== Regulator of nonsense transcripts 2 (UPF2), Bos taurus [A0A3Q1LRF2] ==

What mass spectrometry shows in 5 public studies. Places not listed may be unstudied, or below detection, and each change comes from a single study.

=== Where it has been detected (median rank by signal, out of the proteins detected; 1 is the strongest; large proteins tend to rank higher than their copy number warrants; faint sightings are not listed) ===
  granulosa cells	rank 2300 of 4100 (1 study)
  arcuate nucleus	rank 2400 of 4300 (1 study)
  myoblasts	rank 3100 of 4800 (1 study)
  testis	rank 3000 of 4400 (1 study)
  kidney	rank 3600 of 5200 (1 study)